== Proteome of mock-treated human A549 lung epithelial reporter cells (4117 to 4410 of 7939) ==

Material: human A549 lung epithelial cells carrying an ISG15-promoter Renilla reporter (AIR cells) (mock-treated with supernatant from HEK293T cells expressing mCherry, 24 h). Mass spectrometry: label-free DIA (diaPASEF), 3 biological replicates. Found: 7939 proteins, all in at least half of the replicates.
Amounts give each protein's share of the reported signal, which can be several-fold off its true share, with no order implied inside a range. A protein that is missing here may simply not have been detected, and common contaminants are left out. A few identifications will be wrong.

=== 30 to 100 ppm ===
gene_name,accession,protein
AAK1,Q2M2I8,AP2-associated protein kinase 1
ABCC4,O15439,ATP-binding cassette sub-family C member 4
ABCG2,Q9UNQ0,Broad substrate specificity ATP-binding cassette transporter ABCG2
ABR,Q12979,Active breakpoint cluster region-related protein
ACAD9,Q9H845,"Complex I assembly factor ACAD9, mitochondrial"
ACYP2,P14621,Acylphosphatase-2
AFG2A,Q8NB90,ATPase family gene 2 protein homolog A
AKAP13,Q12802,A-kinase anchor protein 13
ANKHD1,Q8IWZ3,Ankyrin repeat and KH domain-containing protein 1
ANKLE2,Q86XL3,Ankyrin repeat and LEM domain-containing protein 2
ANO10,Q9NW15,Anoctamin-10
AP4B1,Q9Y6B7,AP-4 complex subunit beta-1
AP4M1,O00189,AP-4 complex subunit mu-1
APOOL,Q6UXV4,MICOS complex subunit MIC27
ARIH1,Q9Y4X5,E3 ubiquitin-protein ligase ARIH1
ARIH2,O95376,E3 ubiquitin-protein ligase ARIH2
ARMC5,Q96C12,Armadillo repeat-containing protein 5
ASF1B,Q9NVP2,Histone chaperone ASF1B
ATM,Q13315,Serine-protein kinase ATM
ATPAF1,Q5TC12,ATP synthase mitochondrial F1 complex assembly factor 1
ATRX,P46100,Transcriptional regulator ATRX
ATXN1L,P0C7T5,Ataxin-1-like
B4GALNT1,Q00973,"Beta-1,4 N-acetylgalactosaminyltransferase 1"
BAIAP2,Q9UQB8,BAR/IMD domain-containing adapter protein 2
BCAS1,O75363,Breast carcinoma-amplified sequence 1
BCS1L,Q9Y276,Mitochondrial chaperone BCS1
BICD2,Q8TD16,Protein bicaudal D homolog 2
BIRC6,Q9NR09,Dual E2 ubiquitin-conjugating enzyme/E3 ubiquitin-protein ligase BIRC6
BMP2K,Q9NSY1,BMP-2-inducible protein kinase
BRAP,Q7Z569,BRCA1-associated protein
C2CD5,Q86YS7,C2 domain-containing protein 5
CA2,P00918,Carbonic anhydrase 2
CAMSAP1,Q5T5Y3,Calmodulin-regulated spectrin-associated protein 1
CAPZA2,P47755,F-actin-capping protein subunit alpha-2
CBFB,Q13951,Core-binding factor subunit beta
CBLB,Q13191,E3 ubiquitin-protein ligase CBL-B
CBS,P35520,Cystathionine beta-synthase
CCDC59,Q9P031,Thyroid transcription factor 1-associated protein 26
CD99L2,Q8TCZ2,CD99 antigen-like protein 2
CDC42BPB,Q9Y5S2,Serine/threonine-protein kinase MRCK beta
CDK2,P24941,Cyclin-dependent kinase 2
CDYL,Q9Y232,Chromodomain Y-like protein
CGAS,Q8N884,Cyclic GMP-AMP synthase
CGGBP1,Q9UFW8,CGG triplet repeat-binding protein 1
CHEK1,O14757,Serine/threonine-protein kinase Chk1
CHMP7,Q8WUX9,Charged multivesicular body protein 7
CHST3,Q7LGC8,Carbohydrate sulfotransferase 3
CIT,O14578,Citron Rho-interacting kinase
CLASRP,Q8N2M8,CLK4-associating serine/arginine rich protein
CLCN3,P51790,H(+)/Cl(-) exchange transporter 3
CLTB,P09497,Clathrin light chain B
CMSS1,Q9BQ75,Protein CMSS1
COG6,Q9Y2V7,Conserved oligomeric Golgi complex subunit 6
COPS7A,Q9UBW8,COP9 signalosome complex subunit 7a
CPTP,Q5TA50,Ceramide-1-phosphate transfer protein
CSNK1A1,P48729,Casein kinase I isoform alpha
CTNNB1,P35222,Catenin beta-1
CTSS,P25774,Cathepsin S
CUL4B,Q13620,Cullin-4B
DBT,P11182,"Lipoamide acyltransferase component of branched-chain alpha-keto acid dehydrogenase complex, mitochondrial"
DDX31,Q9H8H2,ATP-dependent DNA helicase DDX31
DDX49,Q9Y6V7,Probable ATP-dependent RNA helicase DDX49
DHRS1,Q96LJ7,Dehydrogenase/reductase SDR family member 1
DHX34,Q14147,Probable ATP-dependent RNA helicase DHX34
DIS3L2,Q8IYB7,DIS3-like exonuclease 2
DMAP1,Q9NPF5,DNA methyltransferase 1-associated protein 1
DMTN,Q08495,Dematin
DNPH1,O43598,5-hydroxymethyl-dUMP N-hydrolase
DPM3,Q9P2X0,Dolichol-phosphate mannosyltransferase subunit 3
EBP,Q15125,"3-beta-hydroxysteroid-Delta(8),Delta(7)-isomerase"
ELMOD2,Q8IZ81,ELMO domain-containing protein 2
ELP4,Q96EB1,Elongator complex protein 4
EML3,Q32P44,Echinoderm microtubule-associated protein-like 3
ENGASE,Q8NFI3,Cytosolic endo-beta-N-acetylglucosaminidase
EPHX2,P34913,Bifunctional epoxide hydrolase 2
EPS15,P42566,Epidermal growth factor receptor substrate 15
ERCC2,P18074,General transcription and DNA repair factor IIH helicase subunit XPD
EXOC2,Q96KP1,Exocyst complex component 2
FAM120C,Q9NX05,Constitutive coactivator of PPAR-gamma-like protein 2
FAM177A1,Q8N128,Protein FAM177A1
FAM20B,O75063,Glycosaminoglycan xylosylkinase
FAM76A,Q8TAV0,Protein FAM76A
FASTKD5,Q7L8L6,"FAST kinase domain-containing protein 5, mitochondrial"
FBXL20,Q96IG2,F-box/LRR-repeat protein 20
FBXO3,Q9UK99,F-box only protein 3
FCGRT,P55899,IgG receptor FcRn large subunit p51
FGFR4,P22455,Fibroblast growth factor receptor 4
FHIP2A,Q5W0V3,FHF complex subunit HOOK interacting protein 2A
FUNDC2,Q9BWH2,FUN14 domain-containing protein 2
GABRA5,P31644,Gamma-aminobutyric acid receptor subunit alpha-5
GALC,P54803,Galactocerebrosidase
GALNT14,Q96FL9,Polypeptide N-acetylgalactosaminyltransferase 14
GALT,P07902,Galactose-1-phosphate uridylyltransferase
GCFC2,P16383,Intron Large complex component GCFC2
GHDC,Q8N2G8,GH3 domain-containing protein
GID4,Q8IVV7,Glucose-induced degradation protein 4 homolog
GLT8D1,Q68CQ7,Glycosyltransferase 8 domain-containing protein 1
GNPAT,O15228,Dihydroxyacetone phosphate acyltransferase
GPCPD1,Q9NPB8,Glycerophosphocholine phosphodiesterase GPCPD1
GRAMD1B,Q3KR37,Protein Aster-B
GSTZ1,O43708,Maleylacetoacetate isomerase
GTF2B,Q00403,Transcription initiation factor IIB
GTF3C2,Q8WUA4,General transcription factor 3C polypeptide 2
GTPBP8,Q8N3Z3,GTP-binding protein 8
HDAC7,Q8WUI4,Histone deacetylase 7
HEATR1,Q9H583,HEAT repeat-containing protein 1
HIP1R,O75146,Huntingtin-interacting protein 1-related protein
HLCS,P50747,Biotin--protein ligase
HLTF,Q14527,Helicase-like transcription factor
HMBS,P08397,Porphobilinogen deaminase
HPS3,Q969F9,BLOC-2 complex member HPS3
HPS6,Q86YV9,BLOC-2 complex member HPS6
HSPA12A,O43301,Heat shock 70 kDa protein 12A
IKBKB,O14920,Inhibitor of nuclear factor kappa-B kinase subunit beta
IMPACT,Q9P2X3,Protein IMPACT
INO80E,Q8NBZ0,INO80 complex subunit E
INPPL1,O15357,"Phosphatidylinositol 3,4,5-trisphosphate 5-phosphatase 2"
INTS6,Q9UL03,Integrator complex subunit 6
IQGAP2,Q13576,Ras GTPase-activating-like protein IQGAP2
IQSEC1,Q6DN90,IQ motif and SEC7 domain-containing protein 1
ITFG1,Q8TB96,T-cell immunomodulatory protein
ITSN2,Q9NZM3,Intersectin-2
KCTD9,Q7L273,BTB/POZ domain-containing protein KCTD9
KDM2A,Q9Y2K7,Lysine-specific demethylase 2A
KLHDC4,Q8TBB5,Kelch domain-containing protein 4
KPNA3,O00505,Importin subunit alpha-4
LDLRAP1,Q5SW96,Low density lipoprotein receptor adapter protein 1
LMO7,Q8WWI1,LIM domain only protein 7
LPCAT1,Q8NF37,Lysophosphatidylcholine acyltransferase 1
LRRFIP1,Q32MZ4,Leucine-rich repeat flightless-interacting protein 1
LTN1,O94822,E3 ubiquitin-protein ligase listerin
LYSMD2,Q8IV50,LysM and putative peptidoglycan-binding domain-containing protein 2
LZTFL1,Q9NQ48,Leucine zipper transcription factor-like protein 1
MALSU1,Q96EH3,Mitochondrial assembly of ribosomal large subunit protein 1
MAN1B1,Q9UKM7,"Endoplasmic reticulum mannosyl-oligosaccharide 1,2-alpha-mannosidase"
MANSC1,Q9H8J5,MANSC domain-containing protein 1
MAPRE3,Q9UPY8,Microtubule-associated protein RP/EB family member 3
MCMBP,Q9BTE3,Mini-chromosome maintenance complex-binding protein
MECP2,P51608,Methyl-CpG-binding protein 2
MIA2,Q96PC5,Melanoma inhibitory activity protein 2
MICALL1,Q8N3F8,MICAL-like protein 1
MKRN2,Q9H000,E3 ubiquitin-protein ligase makorin-2
MMP7,P09237,Matrilysin
MND1,Q9BWT6,Meiotic nuclear division protein 1 homolog
MOB3A,Q96BX8,MOB kinase activator 3A
MPDZ,O75970,Multiple PDZ domain protein
MRPS30,Q9NP92,Large ribosomal subunit protein mL65
MTFR1,Q15390,Mitochondrial fission regulator 1
MYD88,Q99836,Myeloid differentiation primary response protein MyD88
MYO19,Q96H55,Unconventional myosin-XIX
NCOA6,Q14686,Nuclear receptor coactivator 6
NCOR2,Q9Y618,Nuclear receptor corepressor 2
NDC1,Q9BTX1,Nucleoporin NDC1
NDUFA7,O95182,NADH dehydrogenase [ubiquinone] 1 alpha subcomplex subunit 7
NECAP2,Q9NVZ3,Adaptin ear-binding coat-associated protein 2
NEDD1,Q8NHV4,Protein NEDD1
NEK9,Q8TD19,Serine/threonine-protein kinase Nek9
NEMF,O60524,Ribosome quality control complex subunit NEMF
NEXN,Q0ZGT2,Nexilin
NF1,P21359,Neurofibromin
NFX1,Q12986,Transcriptional repressor NF-X1
NFYC,Q13952,Nuclear transcription factor Y subunit gamma
NOL8,Q76FK4,Nucleolar protein 8
NR2C2AP,Q86WQ0,Nuclear receptor 2C2-associated protein
NR3C1,P04150,Glucocorticoid receptor
NT5C3A,Q9H0P0,Cytosolic 5'-nucleotidase 3A
NUDT18,Q6ZVK8,8-oxo-dGDP phosphatase NUDT18
NUP58,Q9BVL2,Nucleoporin p58/p45
OARD1,Q9Y530,ADP-ribose glycohydrolase OARD1
OGA,O60502,Protein O-GlcNAcase
PARD6B,Q9BYG5,Partitioning defective 6 homolog beta
PARG,Q86W56,Poly(ADP-ribose) glycohydrolase
PARP4,Q9UKK3,Protein mono-ADP-ribosyltransferase PARP4
PDZD11,Q5EBL8,PDZ domain-containing protein 11
PEX5,P50542,Peroxisomal targeting signal 1 receptor
PFDN1,O60925,Prefoldin subunit 1
PFDN5,Q99471,Prefoldin subunit 5
PHF10,Q8WUB8,PHD finger protein 10
PIGU,Q9H490,GPI-anchor transamidase component PIGU
PIKFYVE,Q9Y2I7,1-phosphatidylinositol 3-phosphate 5-kinase
PIP5K1A,Q99755,Phosphatidylinositol 4-phosphate 5-kinase type-1 alpha
PLCD1,P51178,"1-phosphatidylinositol 4,5-bisphosphate phosphodiesterase delta-1"
PLCXD3,Q63HM9,PI-PLC X domain-containing protein 3
PLEKHA6,Q9Y2H5,Pleckstrin homology domain-containing family A member 6
PLEKHA7,Q6IQ23,Pleckstrin homology domain-containing family A member 7
PLGRKT,Q9HBL7,Plasminogen receptor (KT)
POLR3B,Q9NW08,DNA-directed RNA polymerase III subunit RPC2
POLRMT,O00411,"DNA-directed RNA polymerase, mitochondrial"
POM121C,A8CG34,Nuclear envelope pore membrane protein POM 121C
PPFIBP2,Q8ND30,Liprin-beta-2
PPP1R16A,Q96I34,Protein phosphatase 1 regulatory subunit 16A
PPP1R18,Q6NYC8,Phostensin
PPP2R3C,Q969Q6,Serine/threonine-protein phosphatase 2A regulatory subunit B'' subunit gamma
PPP4R3A,Q6IN85,Serine/threonine-protein phosphatase 4 regulatory subunit 3A
PRKAA2,P54646,5'-AMP-activated protein kinase catalytic subunit alpha-2
PRKAB1,Q9Y478,5'-AMP-activated protein kinase subunit beta-1
PRKAG2,Q9UGJ0,5'-AMP-activated protein kinase subunit gamma-2
PRPF39,Q86UA1,Pre-mRNA-processing factor 39
PTGFRN,Q9P2B2,Prostaglandin F2 receptor negative regulator
PTPN13,Q12923,Tyrosine-protein phosphatase non-receptor type 13
PTPRS,Q13332,Receptor-type tyrosine-protein phosphatase S
PUM2,Q8TB72,Pumilio homolog 2
PUSL1,Q8N0Z8,tRNA pseudouridine synthase-like 1
RAB11FIP5,Q9BXF6,Rab11 family-interacting protein 5
RAB27A,P51159,Ras-related protein Rab-27A
RAB34,Q9BZG1,Ras-related protein Rab-34
RAB3GAP2,Q9H2M9,Rab3 GTPase-activating protein non-catalytic subunit
RAB3IL1,Q8TBN0,Guanine nucleotide exchange factor for Rab-3A
RAD51C,O43502,DNA repair protein RAD51 homolog 3
RAF1,P04049,RAF proto-oncogene serine/threonine-protein kinase
RAMAC,Q9BTL3,RNA guanine-N7 methyltransferase activating subunit
RARS2,Q5T160,"Probable arginine--tRNA ligase, mitochondrial"
RBM19,Q9Y4C8,Probable RNA-binding protein 19
RBM5,P52756,RNA-binding protein 5
RBM6,P78332,RNA-binding protein 6
REEP4,Q9H6H4,Receptor expression-enhancing protein 4
REEP5,Q00765,Receptor expression-enhancing protein 5
RELCH,Q9P260,RAB11-binding protein RELCH
RNF14,Q9UBS8,E3 ubiquitin-protein ligase RNF14
RNF214,Q8ND24,RING finger protein 214
RPS6KB2,Q9UBS0,Ribosomal protein S6 kinase beta-2
RRS1,Q15050,Ribosome biogenesis regulatory protein homolog
RTF1,Q92541,RNA polymerase-associated protein RTF1 homolog
RTL8B,Q17RB0,Retrotransposon Gag-like protein 8B
SBNO1,A3KN83,Protein strawberry notch homolog 1
SCAF1,Q9H7N4,"Splicing factor, arginine/serine-rich 19"
SCO2,O43819,"Protein SCO2 homolog, mitochondrial"
SEC63,Q9UGP8,Translocation protein SEC63 homolog
SGK3,Q96BR1,Serine/threonine-protein kinase Sgk3
SH3BGRL,O75368,Adapter SH3BGRL
SLC15A4,Q8N697,Solute carrier family 15 member 4
SLC25A39,Q9BZJ4,Mitochondrial glutathione transporter SLC25A39
SLC27A4,Q6P1M0,Long-chain fatty acid transport protein 4
SLC30A6,Q6NXT4,Zinc transporter 6
SLC45A4,Q5BKX6,Solute carrier family 45 member 4
SMAD5,Q99717,Mothers against decapentaplegic homolog 5
SMARCAL1,Q9NZC9,SWI/SNF-related matrix-associated actin-dependent regulator of chromatin subfamily A-like protein 1
SMYD5,Q6GMV2,Protein-lysine N-trimethyltransferase SMYD5
SNAPC3,Q92966,snRNA-activating protein complex subunit 3
SNX7,Q9UNH6,Sorting nexin-7
SNX9,Q9Y5X1,Sorting nexin-9
SPNS1,Q9H2V7,Protein spinster homolog 1
SPOUT1,Q5T280,28S rRNA (uridine-N(3))-methyltransferase
SPPL2B,Q8TCT7,Signal peptide peptidase-like 2B
SRRM1,Q8IYB3,Serine/arginine repetitive matrix protein 1
SRSF8,Q9BRL6,Serine/arginine-rich splicing factor 8
STK39,Q9UEW8,STE20/SPS1-related proline-alanine-rich protein kinase
STRN4,Q9NRL3,Striatin-4
STX8,Q9UNK0,Syntaxin-8
SUGP2,Q8IX01,SURP and G-patch domain-containing protein 2
SUPT20H,Q8NEM7,Transcription factor SPT20 homolog
SWAP70,Q9UH65,Switch-associated protein 70
TADA1,Q96BN2,Transcriptional adapter 1
TAMM41,Q96BW9,"Phosphatidate cytidylyltransferase, mitochondrial"
TARS3,A2RTX5,"Threonine--tRNA ligase 2, cytoplasmic"
TBC1D24,Q9ULP9,TBC1 domain family member 24
TBP,P20226,TATA-box-binding protein
THOC5,Q13769,THO complex subunit 5
TLE1,Q04724,Transducin-like enhancer protein 1
TMED3,Q9Y3Q3,Transmembrane emp24 domain-containing protein 3
TMEM33,P57088,Transmembrane protein 33
TNFAIP8,O95379,Tumor necrosis factor alpha-induced protein 8
TNFRSF10B,O14763,Tumor necrosis factor receptor superfamily member 10B
TRIM26,Q12899,Tripartite motif-containing protein 26
TRIM27,P14373,Zinc finger protein RFP
TRIM32,Q13049,E3 ubiquitin-protein ligase TRIM32
TTC13,Q8NBP0,Tetratricopeptide repeat protein 13
TUBGCP3,Q96CW5,Gamma-tubulin complex component 3
TUBGCP4,Q9UGJ1,Gamma-tubulin complex component 4
TWNK,Q96RR1,Twinkle mtDNA helicase
TYW3,Q6IPR3,tRNA wybutosine-synthesizing protein 3 homolog
UBR7,Q8N806,Putative E3 ubiquitin-protein ligase UBR7
URB2,Q14146,Unhealthy ribosome biogenesis protein 2 homolog
USF2,Q15853,Upstream stimulatory factor 2
USP22,Q9UPT9,Ubiquitin carboxyl-terminal hydrolase 22
USP24,Q9UPU5,Ubiquitin carboxyl-terminal hydrolase 24
USP27X,A6NNY8,Ubiquitin carboxyl-terminal hydrolase 27
UTP25,Q68CQ4,U3 small nucleolar RNA-associated protein 25 homolog
VARS2,Q5ST30,"Valine--tRNA ligase, mitochondrial"
VASN,Q6EMK4,Vasorin
VCPIP1,Q96JH7,Deubiquitinating protein VCPIP1
VPS16,Q9H269,Vacuolar protein sorting-associated protein 16 homolog
VPS26B,Q4G0F5,Vacuolar protein sorting-associated protein 26B
VPS26C,O14972,Vacuolar protein sorting-associated protein 26C
VPS35L,Q7Z3J2,VPS35 endosomal protein-sorting factor-like
VPS36,Q86VN1,Vacuolar protein-sorting-associated protein 36
WAPL,Q7Z5K2,Wings apart-like protein homolog
WDR37,Q9Y2I8,WD repeat-containing protein 37
WDR81,Q562E7,WD repeat-containing protein 81
WRNIP1,Q96S55,ATPase WRNIP1
YIF1A,O95070,Protein YIF1A
ZMIZ1,Q9ULJ6,Zinc finger MIZ domain-containing protein 1
ZNF362,Q5T0B9,Zinc finger protein 362
ZNG1A,Q9BRT8,Zinc-regulated GTPase metalloprotein activator 1A